tim17, Mitochondrial import inner membrane translocase subunit tim17, Schizosaccharomyces pombe

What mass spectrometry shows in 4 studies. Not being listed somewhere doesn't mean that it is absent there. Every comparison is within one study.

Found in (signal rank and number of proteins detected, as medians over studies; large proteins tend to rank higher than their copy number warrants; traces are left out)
cultured cells | #1300 of 2400 (3 studies, 1200 to 2300)

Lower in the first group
phosphate-free medium for 8 h vs before starvation, in Schizosaccharomyces pombe whole-cell lysates: 1.5×
phosphate-free medium for 12 h vs before starvation, in Schizosaccharomyces pombe whole-cell lysates: 1.7×
phosphate-free medium for 24 h vs before starvation, in Schizosaccharomyces pombe whole-cell lysates: 1.6×